# AMY1 – Alpha-amylase 1, Arabidopsis thaliana [Q8VZ56]

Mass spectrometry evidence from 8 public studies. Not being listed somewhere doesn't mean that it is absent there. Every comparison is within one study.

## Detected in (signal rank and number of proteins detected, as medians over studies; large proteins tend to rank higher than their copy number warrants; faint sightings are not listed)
- seed: rank 1600 of 7800 (1 study)
- leaf: rank 2300 of 3700 (1 study)
- seedling: rank 3400 of 6100 (1 study)

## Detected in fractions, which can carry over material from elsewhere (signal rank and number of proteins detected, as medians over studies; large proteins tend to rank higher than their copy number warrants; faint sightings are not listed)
- leaf, apoplastic fluid: rank 75 of 1300 (1 study)
- leaf apoplast, apoplastic fluid (Arabidopsis thaliana with Albugo candida): rank 120 of 2000 (1 study)
- leaf apoplast, apoplastic fluid (Arabidopsis thaliana with Albugo laibachii): rank 320 of 2000 (1 study)
- leaf apoplast, apoplastic fluid: rank 360 of 1800 (1 study)
- seed, monosomes: rank 1800 of 6300 (1 study)

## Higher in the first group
- leaves of 28-day-old Arabidopsis thaliana plants; pNHP1 line vs wild type: quantified only in pNHP1 (n=3)
- leaves of 28-day-old Arabidopsis thaliana plants; pNHP2 line vs wild type: quantified only in pNHP2 (n=3)
- apoplastic fluid from leaves of Arabidopsis thaliana; Albugo candida Nc2 infection (10 days) vs uninfected: 3.8-fold (n=3)
- whole seedlings of Arabidopsis thaliana Col-0 grown 3 days in the dark; 72 h white light vs 0 h (etiolated): 2.8-fold (n=3)